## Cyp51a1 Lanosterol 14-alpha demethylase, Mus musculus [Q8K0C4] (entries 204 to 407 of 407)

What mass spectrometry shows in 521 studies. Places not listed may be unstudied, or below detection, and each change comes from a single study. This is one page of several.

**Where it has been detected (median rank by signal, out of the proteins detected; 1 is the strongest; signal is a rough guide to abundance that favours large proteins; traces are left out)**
• gonadal adipose tissue; no. 4000 of 6400 (1 study)
• spleen; no. 4600 of 8300 (5 studies, 3100 to 5200)
• pancreas; no. 4500 of 7900 (1 study)
• diaphragm; no. 4000 of 6100 (1 study)
• thoracic aorta; no. 4600 of 7900 (1 study)
• bone marrow; no. 4900 of 7600 (2 studies, 4200 to 5700)

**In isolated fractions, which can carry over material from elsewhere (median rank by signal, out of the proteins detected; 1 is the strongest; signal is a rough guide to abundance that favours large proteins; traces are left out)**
• brown adipocytes, mitochondria; no. 190 of 3200 (1 study)
• hepatic stellate cells, membranes; no. 240 of 3900 (1 study)
• placenta, extracellular vesicles; no. 140 of 1200 (1 study)
• kidney, integral membranes; no. 190 of 1700 (1 study)
• intestinal organoids, mitochondria; no. 270 of 2700 (1 study)
• bone marrow, membranes; no. 500 of 8500 (1 study)
• GT1-7 cells, light organelle pellet; no. 340 of 3500 (1 study)
• GT1-7 cells, mitochondria; no. 400 of 3400 (1 study)
• small intestinal epithelial cells, membranes; no. 640 of 6400 (1 study)
• J774 macrophages, light membranes; no. 450 of 3100 (1 study)
• liver, mitochondria; no. 430 of 2700 (1 study)
• mesothelial cells, membranes; no. 740 of 6000 (1 study)
• liver, membranes; no. 380 of 1600 (1 study)
• cortical neuron soma, soma; no. 800 of 5800 (1 study)
• iKras PDAC cells, OOPS organic phase; no. 610 of 2800 (1 study)
• embryonic fibroblasts, membranes; no. 740 of 3700 (1 study)
• liver, nuclear extract; no. 1000 of 6500 (1 study)
• T-cell blasts, exosomes; no. 720 of 3100 (1 study)
• intestine, integral membranes; no. 570 of 1900 (1 study)
• kidney, extracted fraction; no. 640 of 2300 (1 study)
• bone marrow, cytoplasm; no. 1200 of 7300 (1 study)
• primary myoblasts, cytoplasm; no. 850 of 3800 (1 study)
• cortical neuron neurites, neurites; no. 960 of 4500 (1 study)
• brain, synaptic vesicles; no. 820 of 3100 (1 study)
• liver, cytoplasm; no. 1300 of 6600 (1 study)
• frontal cortex, synaptosomes; no. 890 of 3000 (1 study)
• brain and spinal cord, myelin; no. 1100 of 4400 (1 study)
• inferior colliculus, synaptosome-enriched P2 fraction; no. 1300 of 4700 (1 study)
• kidney, nuclear extract; no. 1600 of 7200 (1 study)
• cerebral cortex, synaptoneurosomes; no. 2300 of 8600 (1 study)

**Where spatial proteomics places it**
• endoplasmic reticulum; cortical neurons, primary neurons, kidney, liver
• nucleus (UniProt gives endoplasmic reticulum and microsome membrane); RAW264.7 cells

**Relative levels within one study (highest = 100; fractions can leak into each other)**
• kidney 100, liver 97, brain 28
• kidney 100, lung 3, spleen 1
• cultured microglia 100, BV-2 cells 17, microglia 7
• liver 100, kidney 85, brain 20
• kidney 100, small intestine 60, liver 55, stomach 43, down to lung 10
• paw skin 100, dorsal root ganglion 54, dorsal spinal cord 35, sciatic nerve 31
• fractions of neural stem cells: nucleus 100, whole 85, cytosol 20
• fractions of 4T1 cells: motile vesicles 100, blebbisomes 46, 2800 g pellet 27, large extracellular vesicles 13, down to small extracellular vesicles 3

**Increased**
• adipocyte-derived extracellular vesicles from epididymal white adipose tissue of male C57BL/6J mice, isolated by ultracentrifugation; obese vs lean mice, ultracentrifugation-isolated AdEVs: 2.8x (n=4)
• adipocyte-derived extracellular vesicles from epididymal white adipose tissue of male C57BL/6J mice, isolated by size-exclusion chromatography; obese vs lean mice, SEC-isolated AdEVs: 4x (n=4)
• primary B cells from mouse lymph nodes, activated in culture; LPS + IL-4 stimulation vs naive: 76x (n=3)
• primary B cells from mouse lymph nodes; activated vs naive: 39x (n=3)
• CD19+ B cells sorted from lymph nodes of adult C57BL/6 mice; LPS and IL-4 (24 h) vs naive: 22x (n=3)
• B cells purified from lymph nodes of adult C57BL/6 mice; anti-CD40 (40 h) vs naive: 9.6x (n=3)
• B cells purified from lymph nodes of adult C57BL/6 mice; anti-CD40 + IL-4 (40 h) vs naive: 21x (n=3)
• B cells purified from lymph nodes of adult C57BL/6 mice; anti-IgM (40 h) vs naive: 29x (n=3)
• B cells purified from lymph nodes of adult C57BL/6 mice; anti-IgM + anti-CD40 (40 h) vs naive: 44x (n=3); this study has 2 more such comparisons
• single pre-implantation mouse embryos; mTOR inhibitor (5 days) vs normal E4.5: 2.4x (n=4)
• membrane fraction of bone marrow cells from INR leukemic mice cultured ex vivo; methyl beta-cyclodextrin (24 h) vs vehicle: 2x (n=3)
• sorted CD45-intermediate B220-intermediate IgM-negative pro- and pre-B cell precursors from bone marrow of mice; leukemia with heterozygous mutant IL7R vs control pro/pre-B cells: 4.8x (n=3)
• sorted CD45-intermediate B220-intermediate IgM-negative pro- and pre-B cell precursors from bone marrow of mice; leukemia with homozygous mutant IL7R vs control pro/pre-B cells: 3.3x (n=3)
• primary CD4+ T cells from mice transduced with an empty vector; CD3/CD28 activation for 48 h vs non-stimulated, empty vector: 1.7x (n=4)
• CD8+ T cells from wild-type mice; CD3/CD28 stimulation for 48 h vs not stimulated, Foxk1 knockout: 16x (n=4)
• isolated colonic epithelial cells of mice; epithelial Dhps deletion vs floxed control, both infected with Citrobacter rodentium: 1.7x (n=3)
• EpCAM+ colonic epithelial cells sorted from distal colon of C57BL/6 mice; wild-type C. rodentium-attached cells (6 dpi) vs uninfected: 3.4x (n=3)
• EpCAM+ colonic epithelial cells sorted from distal colon of C57BL/6 mice; CRM12 C. rodentium-attached cells (6 dpi) vs uninfected: 3.4x (n=3)
• duodenum of adult MCPT5WT x ST2f/f littermate control mice; Hpb infection (day 14) vs naive, in control mice: 2.4x (n=4)
• duodenum of adult MCPT5Cre x ST2f/f mast cell ST2 conditional knockout mice; Hpb infection (day 14) vs naive, in mast cell ST2 cKO mice: 3.5x (n=4)
• mouse embryonic stem cells (E14TG2a) differentiated towards epiblast-like cells; 48 h of epiblast-like cell induction vs untreated: 1.7x (n=4)
• mouse embryonic stem cells (E14TG2a) differentiated towards epiblast-like cells; 72 h of epiblast-like cell induction vs untreated: 1.6x (n=4)
• epiblast-like cells differentiated for 48 h from mouse J1 embryonic stem cells vs naive mouse J1 embryonic stem cells cultured in 2i/LIF; epiblast-like cells (48 h differentiation) vs naive embryonic stem cells, both wild type: 1.6x (n=3)
• mouse embryonic stem cell-derived gastruloids; 48 h vs 0 h: 2x (n=3)
• mouse embryonic stem cell-derived gastruloids; 72 h vs 0 h: 2.6x (n=3)
• mouse embryonic stem cell-derived gastruloids; 96 h vs 0 h: 2.3x (n=3)
• mouse embryonic stem cell-derived gastruloids; 120 h vs 0 h: 2.3x (n=3)
• intestinal epithelial cells isolated from the colon of mice; wild-type Citrobacter rodentium infection vs uninfected: 1.5x (n=2)
• kidney of C57BL/6J mice; 4 weeks vs 1 week of age: 4.4x (n=10)
• mitochondria isolated from liver of adult C3H/HeJ mice; DEN-induced tumor vs saline-treated liver: 2.5x (n=8)
• mitochondria isolated from liver of adult C3H/HeJ mice; DEN-induced tumor vs nontumor tissue of DEN-treated mice: 4.4x (n=9)
• liver of C57BL/6N-background mice; Apc/Smad4 intestinal cancer cachexia vs wild-type littermates, males: 2.4x (n=2)
• liver of BALB/c nude mice; SEKI melanoma xenograft cachexia vs tumour-free controls, females: 1.8x (n=2)
• liver of BALB/c nude mice; SEKI melanoma xenograft cachexia vs tumour-free controls, males: 1.9x (n=2)
• liver of mice; Coasy ASO vs control ASO, both on CDAHFD: 1.9x (n=6)
• liver tissue of adult male C57BL/6N mice on a high-fat diet; IMT vs vehicle, both on a high-fat diet: 2.1x (n=3)
• ultrapure mitochondria isolated from liver of adult male C57BL/6N mice on a high-fat diet; IMT vs vehicle, both on a high-fat diet: 3.4x (n=3)
• liver of C57BL/6J mice; 4 weeks vs 1 week of age: 1.8x (n=10)
• livers of adult female mice after 24 h fasting; hepatocyte Tsc1 knockout with RagA GTP vs wild type: 1.8x (n=4)
• liver of female Lal-/- (lysosomal acid lipase-deficient) mice; lanifibranor (30 mg/kg, 21 days) vs vehicle: 2.7x (n=4)
• liver of aged male C57BL/6J mice; polypharmacy vs untreated control: 3.2x (n=8)
• lungs of adult mice with doxycycline-inducible Nedd4-2 deletion in lung epithelial cells and littermate controls; Nedd4-2 conditional knockout vs control, both on vehicle food: 1.5x (n=8)
• lung tissue of mice; bleomycin vs saline, in Vcan heterozygous mice: 3.5x (n=3)
• quiescent primary lung fibroblasts from mice, grown to confluence in culture; 32 °C vs 37 °C, both in 350 mOsm/l medium: 2.1x (n=2)
• mouse embryonic fibroblast (MEF) cells; osmotic stress (sucrose 450 mosm/L, 24 h) vs control medium, both mock transfected: 2.5x (n=5)
• mouse embryonic fibroblast (MEF) cells; osmotic stress (sucrose 450 mosm/L, 24 h) vs control medium, both Bpgm knockdown: 2.4x (n=5)
• CD11b-positive microglia isolated from cerebrum of mice; APP NL-G-F knock-in vs wild type, 12 months old: 5x (n=3)
• mouse prostate cancer MPC3 cells; RNF185 shRNA knockdown vs empty pLKO vector control: 2.2x (n=3)
• NIH3T3 mouse fibroblast stable clones expressing human Erk1; day 3 vs day 1 after plating, wild-type Erk1: 1.6x (n=3)
• NIH 3T3 mouse fibroblasts embedded in 3D collagen type I matrices; anoxia vs normoxia, both in soft collagen matrix: 1.9x (n=3)
• pancreatic islets of female mice; beta-cell Vps41 knockout vs floxed control: 2.6x (n=3)
• primary hepatocytes isolated from liver of adult male C57BL/6NTac mice and 2D-cultured vs liver of adult male C57BL/6NTac mice; 24 h 2D culture of primary hepatocytes vs whole liver: 2.1x (n=8)
• primary myoblasts isolated from mouse gastrocnemius muscle and expanded in culture; ERK inhibitor (24 h) vs DMSO: 1.9x (n=3)
• serum-free culture medium (secretome) of mouse RAW 264.7 macrophage cells; LPS (24 h) vs untreated: 12x (n=3)
• right ventricle of mice; Pkp2 conditional knockout vs control: 1.6x (n=5)
• sorted male germ cells from mouse testis; round spermatids vs late diplotene spermatocytes: 2.8x (n=3)
• tibialis anterior skeletal muscle of adult mice; p300/CBP double knockout (day 5) vs wild type: 1.9x (n=3)
• splenic B cells from adult C57BL/6J mice; fluvastatin pre-treatment vs none, both LPS + IL-4 in normal medium: 1.9x (n=4)
• splenic B cells from adult C57BL/6J mice; fluvastatin pre-treatment vs none, both LPS + IL-4 in cholesterol-free medium: 1.6x (n=4)
• splenic B cells from adult C57BL/6J mice; cholesterol-free vs normal medium, both LPS + IL-4: 1.9x (n=4)
• subcutaneous white adipose tissue of male C57BL/6J mice; cold (5 °C) vs thermoneutral (30 °C), 3 weeks: 4.4x (n=5)
• testes of adult mice; Mov10l1 conditional knockout vs littermate control: 1.7x (n=5)
• testis of six-week-old male C57 mice; NHWD870 (4 mg/kg, 3 weeks) vs untreated: 1.4x (n=3)
• white adipose tissue of mice; 5% protein vs 20% protein diet, both high-carbohydrate, wild type: 1.8x (n=4)

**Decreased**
• 3T3-L1 adipocytes differentiated in culture; Lactobacillus reuteri lysate vs untreated, day 8 of differentiation: 2.1x (n=4)
• splenic B cells from Cd23-cre mice activated for 24 h on CD40L-expressing feeder cells with IL-4; Eif4a1 knockout vs wild type: 2.9x (n=3)
• mouse Ba/F3 cells expressing FLT3-ITD with the insertion in the juxtamembrane domain; quizartinib (24 h) vs untreated: 2.3x (n=4)
• mouse Ba/F3 cells expressing FLT3-ITD with the insertion in the tyrosine kinase domain; quizartinib (24 h) vs untreated: 2.1x (n=4)
• single pre-implantation mouse embryos; FOXO inhibitor vs none, both under mTOR inhibitor for 2 days: 2.3x (n=5)
• single pre-implantation mouse embryos; FOXO inhibitor vs none, both under mTOR inhibitor for 5 days: 2.3x (n=4)
• single pre-implantation mouse embryos; FOXO inhibitor vs none, both with L-carnitine under mTOR inhibitor for 2 days: 2x (n=4)
• single pre-implantation mouse embryos; FOXO inhibitor vs none, both with L-carnitine under mTOR inhibitor for 5 days: 2.1x (n=5)
• membrane fraction of bone marrow cells from INR leukemic mice co-cultured with bone marrow endothelial cells; Compound 27 Elovl1 inhibitor (7 days) vs vehicle: 1.9x (n=3)
• brain of C57BL/6J mice; 4 weeks vs 1 week of age: 3.1x (n=9)
• crude synaptic vesicle fraction from brains of mice; 3 months vs 1 month old, wild type: 1.7x (n=3)
• brown adipose tissue of mice; Emc3 knockout vs floxed control: 3.5x (n=3)
• cultured mouse cells with wild-type ZNG1; Beng50 vs untreated, wild-type cells: 2.3x (n=4)
• cultured mouse cells with mutant ZNG1 vs cultured mouse cells with wild-type ZNG1; ZNG1 mutant vs wild type, both with Beng50: 2x (n=4)
• in vitro activated cytotoxic T lymphocytes from mouse, maintained in IL-2; Usp30 knockout vs wild type, IL-2 maintained: 2.8x (n=4)
• in vitro activated cytotoxic T lymphocytes from mouse, maintained in IL-2; Usp30 knockout vs wild type, both restimulated with anti-CD3 for 4.5 h: 2.4x (n=4)
• in vitro activated cytotoxic T lymphocytes from mouse, maintained in IL-2; Usp30 knockout vs wild type, both restimulated with anti-CD3 for 4.5 h plus cycloheximide: 2.8x (n=4)
• mouse embryonic fibroblasts and early iPSC colonies during reprogramming with Yamanaka factors; day 3 vs day 0 of reprogramming, CYLD-deficient: 2.1x (n=3)
• immortalized mouse embryonic fibroblasts; Clpp knockout plus Lonp1 knockdown vs control: 1.7x (n=3)
• immortalized mouse embryonic fibroblasts; Lonp1 siRNA knockdown vs non-targeting siRNA, both in Clpp knockout cells: 1.7x (n=3)
• mouse embryonic fibroblasts; CLPP siRNA vs non-targeting control siRNA: 1.8x (n=4)
• mouse embryonic fibroblasts; 1.5 mM IMT (48 h) vs untreated control: 2.3x (n=4)
• mouse E14Tg2a embryonic stem cells; 2iL to serum/LIF for 1 day vs 2iL: 1.5x (n=3)
• mouse EPP2 pancreatic cancer cells with doxycycline-induced Cas9; Ctu1 knockout vs control, both with 50 nM rapamycin: 2x (n=5)
• mouse EPP2 pancreatic cancer cells with doxycycline-induced Cas9; Elp3 knockout vs control, both with 50 nM rapamycin: 2.1x (n=5)
• mouse EPP2 pancreatic cancer cells with doxycycline-induced Cas9; 50 nM rapamycin (40 h) vs DMSO in Ctu1 knockout cells: 1.7x (n=5)
• mouse Hepa1-6 hepatoma cells; 6-AN/Cys@ZIF-8 (24 h) vs untreated: 2.7x (n=4)
• neutrophils differentiated from mouse Hoxb8 cells for 4 days vs mouse Hoxb8 cell-derived progenitors, before differentiation; day 4 neutrophils vs day 0 progenitors, control cells: 2x (n=3)
• immortalized adult-derived mouse microglial (IMG) cells; LPS (24 h) vs untreated, in wild type cells: 1.8x (n=3)
• mini-gut organoids grown from mouse Lgr5+ intestinal stem cells in Matrigel; differentiated enterocyte-like state (Wnt inhibition with IWP-2) vs crypt-like state (Wnt stimulation with CHIR99021): 1.6x (n=3)
• mini-gut organoids grown in Matrigel from mouse Lgr5+ intestinal stem cells; differentiated (Wnt inhibition, IWP-2) vs crypt-like (Wnt stimulation, CHIR99021): 1.6x (n=3)
• kidney of adult mice; unilateral ureteral obstruction vs sham operation: 44x (n=5)
• kidney of male mice; ischemia-reperfusion injury vs sham, both on control diet: 1.7x (n=3)
• kidney of male mice; ischemia-reperfusion injury vs sham, both on methionine-deprived diet: 2x (n=3)
• liver of mice; 2% cholesterol vs none, both Coasy ASO on CDAHFD: 7.3x (n=6)
• liver of mice; high-fat diet vs normal chow, wild type: 6.4x (n=5)
• liver of male C57BL/6 mice; NPLC0393 vs no NPLC0393, both with CCl4: 1.6x (n=3)
• liver of mice; advanced NASH (fibrotic) vs normal: 5.6x (n=8)
• liver of aged male C57BL/6J mice; deprescribed polypharmacy vs continued polypharmacy: 4.1x (n=8)
• peptidisc membrane protein library from liver of mice; high-fat diet with ethanol in drinking water vs untreated: 2.4x (n=3)
• liver of Ldlr-deficient mice; high-fat diet vs regular chow diet, 3 months: 5.9x (n=6)
• liver of Ldlr-deficient mice; high-fat diet vs regular chow diet, 6 months: 13x (n=6)
• liver of mice; long-acting glucagon analogue vs vehicle, chow diet: 4.9x (n=4)
• liver of adult female mice; fast food-mimicking diet vs low-fat diet, both housed at 22 °C for 24 weeks: 2.3x (n=6)
• liver of adult male mice; fast food-mimicking diet vs low-fat diet, both at 22 °C for 24 weeks: 1.6x (n=6)
• liver of mice; high-fat diet vs normal chow diet: 3.2x (n=8)
• mouse macrophages in culture; Neisseria OMVs (50 µg/mL, 24 h) vs PBS: 11x (n=3)
• macrophages differentiated in culture from mouse Hoxb8 progenitors with M-CSF; LPS (100 ng/ml, 24 h) vs untrained: 3.3x (n=4)
• macrophages differentiated in culture from mouse Hoxb8 progenitors with M-CSF; poly(I:C) (10 µg/ml, 24 h) vs untrained: 3.4x (n=4)
• cultured primary mouse mast cells; IgE and IL-4 vs untreated: 1.6x (n=4)
• mouse MBEC4 brain microvascular endothelial cells; low arginine vs normal arginine medium, both with DMSO: 1.5x (n=3)
• mouse MBEC4 brain microvascular endothelial cells; low arginine vs normal arginine medium, both with GCN2iB: 1.5x (n=3)
• matrix vesicles isolated from extracellular matrix of MC3T3-E1 mouse osteoblast cultures; day 21 vs day 7 of osteogenic differentiation: 1.4x (n=3)
• allograft tumors of mouse melanoma cells grown in C57BL/6 mice; Ndufs4 knockout vs non-targeting control: 1.8x (n=4)
• mouse MH22a hepatoma cells; tirapazamine-resistant subline (kept in 5 µM tirapazamine) vs parental line: 1.6x (n=3)
• Wnk1 fl/- MLL-AF9 mouse leukaemia cells grown in culture; 4-hydroxytamoxifen-induced Wnk1 deletion vs ethanol: 1.5x (n=4)
• mouse NIH-3T3 fibroblasts; valinomycin vs vehicle: 8x (n=3)
• mouse NIH/3T3 fibroblasts; cycloheximide vs control: 3.4x (n=4)
• phagosomes isolated from RAW264.7 mouse macrophages; IFN-γ activation vs resting: 9.1x (n=3)
• RAW264.7-Dox-Cas9 mouse macrophage cells with Cas9 induced by doxycycline; Psmb7 knockout vs ROSA control knockout, untreated: 1.5x (n=3)
• RAW264.7-Dox-Cas9 mouse macrophage cells with Cas9 induced by doxycycline; LPS vs untreated, in ROSA control knockout cells: 1.6x (n=3)
• right ventricle of adult mice; chronic hypoxia vs standard chow diet (normoxia): 1.9x (n=4)
• sciatic nerve of C57BL/6J mice; 14-week-old vs 4-week-old females: 5.1x (n=3)
• sciatic nerve of 4-week-old female mice; spared nerve injury vs sham surgery, 14 days after: 1.7x (n=5)
• sciatic nerve of 4-week-old male mice; spared nerve injury vs sham surgery, 7 days after: 1.8x (n=6)
• sciatic nerve of 4-week-old male mice; spared nerve injury vs sham surgery, 14 days after: 1.9x (n=6)
• back skin of mice; old vs young: 1.9x (n=4)
• back skin of adult mice; cligosiban vs vehicle gel, both with imiquimod: 1.7x (n=6)
• sorted male germ cells from mouse testis; zygotene vs leptotene spermatocytes: 1.6x (n=3)
• in vitro cultured undifferentiated spermatogonia from mouse testis; retinoic acid (36 h) vs untreated: 1.7x (n=3)
• testis of 11-month-old male mice; human aromatase overexpression (AROM+) vs wild type: 3.1x (n=3)

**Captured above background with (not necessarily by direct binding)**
• Strep-Tactin pull-downs from short-term expanded primary CD4+ T cells of mice; CD5-OST pull-down vs wild-type control pull-down, not stimulated: quantified only in CD5 unstimulated (n=3)

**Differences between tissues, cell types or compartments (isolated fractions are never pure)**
• extracellular vesicles from mouse 4T1 breast cancer cells; MoVes vs small EVs: 32x higher (n=3)
• extracellular vesicles from mouse 4T1 breast cancer cells; MoVes vs large EVs: 6.9x higher (n=3)
• Mus musculus; brain capillary fraction vs whole brain lysate: 1.6x lower (n=4)
• Mus musculus; GFP-positive interneurons vs GFP-negative cells, both from sham mice: 1.6x higher (n=6)
• Mus musculus; dorsal spinal cord vs dorsal root ganglia: 1.5x lower (n=6)
• FACS-sorted cells from mouse embryonic stem cell-derived gastruloids; BFP-positive vs reporter-negative cells: 1.7x lower (n=3)
• Mus musculus; kidney vs brain: 3.5x higher (n=2)
• Mus musculus; kidney vs brain: 4.1x higher (n=2)
• Mus musculus nuclear extract; kidney vs liver, ZT4: 1.7x lower (n=3)
• Mus musculus; Lgr5-high cells vs Lgr5-low cells: 1.6x lower (n=12)
• Mus musculus; liver vs brain: 3.5x higher (n=2)
• Mus musculus; liver vs brain: 4.8x higher (n=2)
• Mus musculus; lung vs kidney: 35x lower (n=3)
• Mus musculus nuclear extract; lung vs liver, ZT7: 13x lower (n=3)
• Mus musculus nuclear extract; lung vs liver, ZT10: 12x lower (n=3)
• mouse neural stem cells; nucleus vs cytosol: 4.4x higher (n=4)
• Mus musculus; pDC vs cDC1: 4x higher (n=4)
• Mus musculus; epithelial cell-enriched fraction vs whole jejunum tissue: 2x higher (n=9)
• Mus musculus T-cell blasts; TIS vs parental cell lysate: 4.4x lower (n=3)
• Mus musculus T-cell blasts; exosomes vs parental cell lysate: 1.9x lower (n=3)

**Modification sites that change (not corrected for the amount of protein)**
• S414 phosphorylation (Q8K0C4): ULK1/ULK2 double knockout mouse embryonic fibroblasts; human ULK1 re-expression vs vector control, both starved in HBSS: 26x higher (n=5)
• S433 phosphorylation (Q8K0C4): ULK1/ULK2 double knockout mouse embryonic fibroblasts; HBSS starvation (1 h) vs fed DMEM, in ULK1-re-expressing cells: 4.3x lower (n=5)